**Proteome of cultured Leishmania donovani HU3 promastigotes (S-Trap tryptic digest) [1-341 of 1023]**

Leishmania donovani causes visceral leishmaniasis, and the promastigote is the flagellated, extracellular form found in the sand fly vector. Promastigotes of the Ethiopian HU3 strain were grown at 26 °C in RPMI medium with fetal bovine serum and hemin, then harvested in mid-logarithmic growth. A total protein extract was digested with trypsin on an S-Trap column before LC-MS/MS, and proteins were quantified by counting spectra.

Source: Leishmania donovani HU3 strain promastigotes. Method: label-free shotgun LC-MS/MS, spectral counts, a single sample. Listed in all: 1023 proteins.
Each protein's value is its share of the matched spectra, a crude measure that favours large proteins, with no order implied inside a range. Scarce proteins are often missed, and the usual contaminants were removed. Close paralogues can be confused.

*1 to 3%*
CGC21_38165, Tubulin/FtsZ family, GTPase domain protein

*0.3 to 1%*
CGC20_0425, fumarate reductase (NADH)
CGC20_10135, carboxypeptidase Taq
CGC20_10195, Hsp90 family protein
CGC20_17560, carboxypeptidase Taq
CGC20_18165, propanoyl-CoA C-acyltransferase
CGC20_18380, Alcohol dehydrogenase GroES-like domain family protein
CGC20_19235, Flagellum targeting protein kharon1, putative
CGC20_22480, methionine--tRNA ligase
CGC20_22930, Stress-induced protein 1
CGC20_24350, ATP synthase F1, alpha subunit
CGC20_25160, Paraflagellar rod family protein
CGC20_29810, Elongation factor 2
CGC20_30370, Polyprenyl synthetase family protein
CGC20_38330, phosphopyruvate hydratase
CGC20_3980, Calpain cysteine protease family protein
CGC20_4560, Probable eukaryotic initiation factor 4A
CGC20_5105, Heat shock 70 kDa protein
CGC20_5250, Peptidase M3 family protein
CGC20_5430, Flagellar attachment zone protein 1 conserved domain-containing protein
CGC20_6570, Mitochondrial-type heat shock protein 70
CGC21_12330, Heat shock 70 kDa protein
CGC21_18755, Hsp90 family protein
CGC21_3280, Aconitate hydratase
CGC21_33110, Tubulin alpha chain
CGC21_3585, Uncharacterized protein
CGC21_3650, Elongation factor 1-alpha
icd, Isocitrate dehydrogenase
LDBPK_111000, Pyruvate, phosphate dikinase
LDBPK_251210, ATP synthase subunit beta
LDBPK_281310, Glucose-regulated protein 78, putative
LDBPK_320410, Probable eukaryotic initiation factor 4A
LdCL_270024300, phosphoenolpyruvate carboxykinase (ATP)
LdCL_360027000, Chaperonin HSP60, mitochondrial
LDHU3_11.0830, Aminopeptidase_putative/GeneDB:LmjF.11.0620/GeneD B:LmjF.11.0630
LDHU3_18.1720, Heat_shock_protein_110_putative/GeneDB:LmjF.18.13 70
LDHU3_35.0060, Pyruvate kinase
LDHU3_35.4120, Probable eukaryotic initiation factor 4A
LDHU3_36.7110, Hypothetical_protein_conserved
LDHU3_36.9300, phosphoglycerate mutase (2,3-diphosphoglycerate-independent)

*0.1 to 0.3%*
A0A3Q8I921, methylcrotonoyl-CoA carboxylase
A0A3Q8IJW8, 40S ribosomal protein S18, putative
A0A3S7WWN3, Adenylate kinase, putative
A0A504X708, Amidohydrolase family protein
A4GVE9, Eukaryotic translation initiation factor 5A
ADSS, Adenylosuccinate synthetase
ANT, ADP/ATP translocase
CGC20_0045, 40S ribosomal protein S6
CGC20_0135, Hypothetical_protein_conserved
CGC20_0335, Insulinase (Peptidase M16) family protein
CGC20_0740, Small ribosomal subunit protein eS1
CGC20_0765, Probable eukaryotic initiation factor 4A
CGC20_0820, 60S ribosomal protein L30
CGC20_10175, Hypothetical_protein_conserved
CGC20_10225, Succinyl-CoA:3-ketoacid-coenzyme A transferase
CGC20_10730, Mitogen_activated_protein_kinase_putative/GeneDB: LmjF.33.1380
CGC20_11040, 60S ribosomal protein L6
CGC20_11340, Glutathione S-transferase, N-terminal domain family protein
CGC20_1155, Small ribosomal subunit protein uS4
CGC20_11625, fumarate hydratase
CGC20_11840, Triosephosphate isomerase
CGC20_12455, Galactose oxidase, central domain family protein
CGC20_12620, glutamate dehydrogenase (NADP(+))
CGC20_12715, Antigen LACK
CGC20_12800, 40S ribosomal protein S17, putative
CGC20_12865, Vacuolar proton pump subunit B
CGC20_12870, Dihydrolipoamide acetyltransferase component of pyruvate dehydrogenase complex
CGC20_12980, CS domain-containing protein
CGC20_13600, Uncharacterized protein
CGC20_14120, Ankyrin repeats (3 copies) family protein
CGC20_14125, Isopentenyl-diphosphate delta-isomerase (Type II), putative
CGC20_14160, GDP-Man:Man(3)GlcNAc(2)-PP-Dol alpha-1,2-mannosyltransferase
CGC20_14665, Polyadenylate-binding protein
CGC20_14800, T-complex protein 1 subunit eta
CGC20_14830, 60S ribosomal protein L23, putative
CGC20_14885, Gim5A protein, putative
CGC20_15095, plant cystathionine gamma-synthase
CGC20_15515, Xaa-Pro dipeptidase
CGC20_15575, RNA recognition motif family protein
CGC20_15980, 60S ribosomal protein L9, putative
CGC20_16100, Alanine--tRNA ligase
CGC20_1625, RNA helicase
CGC20_16470, Uncharacterized protein
CGC20_16840, Chaperonin_TCP20_putative/GeneDB:LmjF.13.1660
CGC20_16860, Squalene monooxygenase
CGC20_16875, Ubiquitin-conjugating enzyme family protein
CGC20_17105, leucine--tRNA ligase
CGC20_17395, Alba family protein
CGC20_17870, T-complex protein 1 subunit gamma
CGC20_18240, Kinesin-like protein
CGC20_18475, Endoribonuclease L-PSP (Pb5), putative
CGC20_18540, Hypothetical_protein_conserved
CGC20_18560, thioredoxin-dependent peroxiredoxin
CGC20_18605, Eukaryotic translation initiation factor 3 subunit 8 N-terminus family protein
CGC20_18615, Protein disulfide-isomerase
CGC20_18630, CCT-theta
CGC20_18705, ATP synthase delta (OSCP) subunit family protein
CGC20_18710, Prolyl endopeptidase
CGC20_19020, Chaperone protein DNAj, putative
CGC20_19590, Kinesin motor domain family protein
CGC20_20370, Glyceraldehyde-3-phosphate dehydrogenase
CGC20_20775, 60S ribosomal protein L21, putative
CGC20_2085, 60S_ribosomal_protein_L13a_putative/GeneDB:LmjF.1 5.0200/GeneDB:LmjF.34.0860
CGC20_20850, RuvB-like helicase
CGC20_21255, RuvB-like helicase
CGC20_21265, Alba family protein
CGC20_21900, ATP synthase F1 subunit gamma protein, putative
CGC20_21905, Centromere/microtubule_binding_protein_cbf5_putat ive/GeneDB:LmjF.21.1760
CGC20_21935, Proteasome subunit alpha type
CGC20_22725, Phosphotransferase
CGC20_23250, WD domain, G-beta repeat family protein
CGC20_23340, Endonuclease/Exonuclease/phosphatase family protein
CGC20_23415, Qc-SNARE protein, putative
CGC20_23695, Cytochrome c oxidase subunit IV
CGC20_2380, Domain found in IF2B/IF5 family protein
CGC20_24150, Dipeptidyl peptidase 3
CGC20_24540, Serine/threonine-protein phosphatase
CGC20_2480, Malate dehydrogenase
CGC20_24945, Dynamin central region family protein
CGC20_25145, 40S ribosomal protein S15A, putative
CGC20_25180, Histone H2A
CGC20_2520, Cleft lip and palate transmembrane protein 1 (CLPTM1) family protein
CGC20_25470, Hsp70 family protein
CGC20_25500, Thioredoxin-like family protein
CGC20_25535, Ribosomal protein L1a, putative
CGC20_25645, Hypothetical_protein_conserved
CGC20_25685, CPC cysteine peptidase, Clan CA, family C1, Cathepsin B-like
CGC20_26000, Proteasome regulatory non-ATPase subunit, putative
CGC20_26225, Succinate--CoA ligase
CGC20_26280, Hypothetical_protein_conserved
CGC20_26380, 3-oxo-5-alpha-steroid 4-dehydrogenase family protein
CGC20_26405, pyruvate dehydrogenase (acetyl-transferring)
CGC20_26690, Aldehyde dehydrogenase family protein
CGC20_26780, Peptidyl-prolyl cis-trans isomerase
CGC20_26850, Protein phosphatase 2C family protein
CGC20_27950, Adenosylhomocysteinase
CGC20_27965, Eukaryotic translation initiation factor 3 subunit I
CGC20_27985, glycine--tRNA ligase
CGC20_28030, 60S ribosomal protein L10a, putative
CGC20_28295, 14-3-3 family protein
CGC20_28430, Succinate--CoA ligase
CGC20_2845, Calreticulin
CGC20_28895, Chaperonin HSP60, mitochondrial
CGC20_29215, AAA ATPase, CDC48 subfamily protein
CGC20_29875, Stress-inducible protein STI1 homolog
CGC20_30055, Ribonucleoprotein p18, mitochondrial, putative
CGC20_30630, serine--tRNA ligase
CGC20_3065, 9,11-endoperoxide prostaglandin H2 reductase
CGC20_30740, 14-3-3 family protein
CGC20_31025, 40S_ribosomal_protein_S5/GeneDB:LmjF.11.0960/Gene DB:LmjF.11.0970
CGC20_31675, Vesicle-fusing ATPase
CGC20_31985, Phosphoglycerate kinase
CGC20_32090, AAA domain (Cdc48 subfamily) protein
CGC20_32150, DnaJ domain family protein
CGC20_32720, arginine--tRNA ligase
CGC20_32725, ATP-dependent RNA helicase
CGC20_32745, CCT-beta
CGC20_32770, Hypothetical_protein_conserved
CGC20_32830, Mitochondrial RNA binding protein MRP family protein
CGC20_32945, 2-oxoglutarate_dehydrogenase_subunit_putative/Gen eDB:LmjF.27.0880
CGC20_32955, WD domain, G-beta repeat family protein
CGC20_3305, 3-ketoacyl-CoA_thiolase-like_protein_putative/Gen eDB:LmjF.31.1630
CGC20_33720, RNA binding protein, putative
CGC20_33865, T-complex protein 1 subunit epsilon
CGC20_34850, Nucleoside diphosphate kinase
CGC20_35015, T-complex protein 1 subunit alpha
CGC20_35035, Dihydrolipoyl dehydrogenase
CGC20_3520, H(+)-exporting diphosphatase
CGC20_36000, Nucleolar protein 56
CGC20_36120, Leishmanolysin
CGC20_36500, Aspartate carbamoyltransferase
CGC20_36600, Transaldolase
CGC20_36695, Glycosyl transferases group 1 family protein
CGC20_37120, Voltage-dependent anion-selective channel, putative
CGC20_37435, Eukaryotic translation initiation factor eIF2A family protein
CGC20_38485, Calpain-like cysteine peptidase, putative
CGC20_38865, carboxypeptidase Taq
CGC20_38955, Glutamate--cysteine ligase
CGC20_39375, Elongation factor Tu GTP binding domain family protein
CGC20_39580, Glycogen synthase kinase 3, putative
CGC20_39610, Activator of Hsp90 ATPase, N-terminal family protein
CGC20_4385, 40S ribosomal protein S7
CGC20_4660, 60S ribosomal protein L7 family protein
CGC20_4925, Glutathione peroxidase
CGC20_4950, 40S_ribosomal_protein_S16_putative/GeneDB:LmjF.26.0880/GeneDB:LmjF.26.0890
CGC20_5240, 3-hydroxyacyl-CoA dehydrogenase, NAD binding domain family protein
CGC20_5300, Cytochrome c oxidase subunit V, putative
CGC20_5570, Carbon-nitrogen hydrolase family protein
CGC20_5880, Multifunctional fusion protein
CGC20_5990, Hypothetical_protein_conserved
CGC20_6180, MORN repeat family protein
CGC20_7500, Phosphatase_2C_putative/GeneDB:LmjF.30.0380
CGC20_7515, Kinesin-like protein
CGC20_7835, Histone H2B
CGC20_7965, protein-synthesizing GTPase
CGC20_7995, Hypothetical_protein_conserved
CGC20_8120, Prolyl endopeptidase
CGC20_8565, peptidylprolyl isomerase
CGC20_9195, Kinesin-like protein
CGC20_9240, Metallopeptidase M24 family protein
CGC20_9400, 60S ribosomal protein L10, putative
CGC20_9500, adenylate kinase
CGC20_9630, Actin
CGC21_0020, D-lyxose ketol-isomerase
CGC21_0030, Amidinotransferase family protein
CGC21_0710, Cytochrome P450 family protein
CGC21_11715, Biotin--[acetyl-CoA-carboxylase] ligase
CGC21_12470, Eukaryotic translation initiation factor 3 subunit L
CGC21_1290, Putative snoRNA binding domain family protein
CGC21_12970, Fructose-bisphosphate aldolase
CGC21_13315, Nucleoside transporter family protein
CGC21_1430, thioredoxin-dependent peroxiredoxin
CGC21_16020, Malic enzyme
CGC21_16025, Malic enzyme, NAD binding domain family protein
CGC21_16445, Succinate dehydrogenase [ubiquinone] flavoprotein subunit, mitochondrial
CGC21_16660, 40S ribosomal protein S8
CGC21_1695, DUF7623 domain-containing protein
CGC21_17875, nicotinamidase
CGC21_18470, Calmodulin-like protein containing EF hand domain
CGC21_18525, oligopeptidase A
CGC21_19100, AMP-binding enzyme family protein
CGC21_1920, Putative lysine decarboxylase family protein
CGC21_20705, COP9 signalosome, subunit CSN8 family protein
CGC21_21010, 26S proteasome subunit RPN7 family protein
CGC21_22635, Glycosomal membrane protein, putative
CGC21_24670, Paraflagellar rod family protein
CGC21_2565, GRAM domain containing protein, putative
CGC21_26590, Ubiquitin-related modifier 1 homolog
CGC21_27035, H(+)-transporting two-sector ATPase
CGC21_27710, TPR repeat family protein
CGC21_28205, Carnitine O-acetyltransferase, mitochondrial
CGC21_28665, Aminopeptidase
CGC21_30065, Eukaryotic translation initiation factor 2 alpha subunit family protein
CGC21_30530, Glutathionylspermidine synthase preATP-grasp family protein
CGC21_33220, Legume-like lectin family protein
CGC21_33555, Uncharacterized protein
CGC21_33715, Pyrroline-5-carboxylate reductase
CGC21_34315, T-complex protein 1 subunit delta
CGC21_34810, Hsp90 family protein
CGC21_35050, aspartate--tRNA ligase
CGC21_36235, Eukaryotic translation initiation factor 3 subunit 7 (eIF-3) family protein
CGC21_36870, Calmodulin
CGC21_5345, pyruvate dehydrogenase (acetyl-transferring)
CGC21_5870, 60S ribosomal protein L18a
CGC21_6235, threonine--tRNA ligase
CGC21_7680, Mitochondrial carrier family protein
CGC21_7830, peptidylprolyl isomerase
CGC21_8875, Cilia- and flagella-associated protein 251
CGC21_9230, Hypothetical_protein_conserved
CGC21_9640, S-methyl-5'-thioadenosine phosphorylase
CGC21_9935, cysteine--tRNA ligase
fh, fumarate hydratase
g6pdh, Glucose-6-phosphate 1-dehydrogenase
GDI, Rab GDP dissociation inhibitor
gnd, 6-phosphogluconate dehydrogenase, decarboxylating
H4, Histone H4
LDBPK_010510, Long-chain-fatty-acid-CoA ligase, putative
LDBPK_070550, 60S ribosomal protein L7a
LDBPK_081010, Uncharacterized protein
LDBPK_091020, Elongation factor-1 gamma
LDBPK_130760, Mitochondrial processing peptidase alpha subunit, putative
LDBPK_131120, 40S ribosomal protein S4
LDBPK_140460, Nuclear migration protein nudC
LDBPK_180560, V-type proton ATPase subunit C
LDBPK_191150, Uncharacterized protein
LDBPK_211820, RNA helicase
LDBPK_211830, Hypothetical_protein_conserved
LDBPK_220180, Uncharacterized protein
LDBPK_230430, ATP-binding cassette protein subfamily G, member 5, putative
LDBPK_230710, Ubiquitin-activating enzyme e1, putative
LDBPK_250080, Poly(A)-binding protein, putative
LDBPK_261590, Proline dehydrogenase
LDBPK_303130, RNA-binding protein 42 (RNA-binding motif protein 42)
LDBPK_303230, 3-hydroxy-3-methylglutaryl coenzyme A reductase
LDBPK_320460, Small ribosomal subunit protein uS5
LDBPK_320890, Hypothetical_protein_conserved
LDBPK_321570, ATP-dependent zinc metallopeptidase, putative
LDBPK_322280, Hypothetical_protein_conserved
LDBPK_340870, Elongation factor 1-beta
LDBPK_351030, non-specific serine/threonine protein kinase
LDBPK_353110, Ubiquitin-like 1-activating enzyme E1A
LDBPK_362790, Dihydrolipoamide acetyltransferase component of pyruvate dehydrogenase complex
LDBPK_366320, MIF4G domain-containing protein
LdCL_010010400, Long-chain-fatty-acid-CoA ligase, putative
LdCL_030007200, Long-chain-fatty-acid-CoA ligase, putative
LdCL_050008800, Microtubule-associated protein, putative
LdCL_140020300, Inositol-3-phosphate synthase
LdCL_230006100, mannose-1-phosphate guanylyltransferase
LdCL_230014700, Uncharacterized protein
LdCL_270012700, Ras-related protein RAB1A, putative
LdCL_290031800, 60S ribosomal protein L13, putative
LdCL_300014600, Adenosine kinase
LdCL_310005700, C3H1-type domain-containing protein
LdCL_320005100, Nuclear segregation protein, putative
LdCL_320038000, Leucine-rich repeat protein, putative
LdCL_320039200, Ribosomal protein L3, putative
LdCL_360059600, Small ribosomal subunit protein uS2
LDHU3_05.1160, Stomatin-like_protein/GeneDB:LmjF.05.1040
LDHU3_06.0050, WD_domain_G-beta_repeat_putative/Pfam:PF00400
LDHU3_07.1200, Splicing_factor_ptsr1-like_protein/GeneDB:LmjF.07.0870
LDHU3_08.0630, Eukaryotic_translation_initiation_factor_2_beta_s ubunit_putative/GeneDB:LmjF.08.0550
LDHU3_08.1340, Cysteine_peptidase_B_(CPB)/GeneDB:LmjF.08.1010
LDHU3_11.1390, Eukaryotic_release_factor_3_putative/GeneDB:LmjF. 11.1170
LDHU3_18.0900, Citrate synthase
LDHU3_18.1540, proline--tRNA ligase
LDHU3_20.1510, Cysteine_peptidase_Clan_CA_family_C2_putative/Gen eDB:LmjF.04.0450
LDHU3_21.0530, Hypothetical_protein_conserved
LDHU3_23.1190, Acetyl-coenzyme A synthetase
LDHU3_24.2610, Transketolase
LDHU3_30.4380, glutamate--tRNA ligase
LDHU3_31.0030, 5-methyltetrahydropteroyltriglutamate--homocysteine S-methyltransferase
LDHU3_31.1760, Hypothetical_protein_conserved
LDHU3_35.1200, Aldose_1-epimerase_putative/GeneDB:LmjF.35.0970
LDHU3_36.1020, Zinc_finger_protein_family_member_putative/GeneDB:LmjF.36.0740
LDHU3_36.2220, Clathrin heavy chain
LDHU3_36.3390, Methyltransferase
LDHU3_36.7770, isoleucine--tRNA ligase
LPG3, Endoplasmin homolog
metk, S-adenosylmethionine synthase
Pa, Proteasome subunit alpha type
pfk, ATP-dependent 6-phosphofructokinase
pgi, Glucose-6-phosphate isomerase
RAN, GTP-binding nuclear protein
TPR, Trypanothione reductase

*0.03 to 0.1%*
CGC20_12825, Acetyl-CoA dehydrogenase C-terminal like family protein
CGC20_14255, Polyadenylate-binding protein
CGC20_17900, Coronin
CGC20_19200, 2, 3-diketo-5-methylthio-1-phosphopentane phosphatase
CGC20_21875, Proteasome subunit alpha type
CGC20_2335, 40S ribosomal protein S25
CGC20_28355, ATP synthase (E/31 kDa) subunit family protein
CGC20_38415, ADP/ATP translocase
CGC20_39140, Mitochondrial carrier family protein
CGC20_39700, Diphosphomevalonate decarboxylase
CGC20_6275, valine--tRNA ligase
CGC21_0845, Uncharacterized protein
CGC21_6605, Short chain dehydrogenase family protein
LDBPK_060370, glutamine synthetase
LDBPK_190090, Fibrillarin, putative
LDHU3_19.1250, phenylalanine--tRNA ligase
mpi, mannose-6-phosphate isomerase

The most frequently detected proteins include tubulins, the HSP70, HSP90 and HSP60 chaperones, translation elongation factors and paraflagellar rod proteins, which fits a motile flagellated cell. Energy-metabolism enzymes such as enolase, pyruvate phosphate dikinase, phosphoenolpyruvate carboxykinase and NADH-dependent fumarate reductase are prominent, consistent with the glycosomal glycolysis and succinate fermentation typical of trypanosomatids. Values are each protein's percentage of all spectra counted, not absolute amounts. Spectral counts favour large proteins, and many of these genes, such as those for tubulin and HSP70, occur as repeated copies, so a single protein can appear under several entries.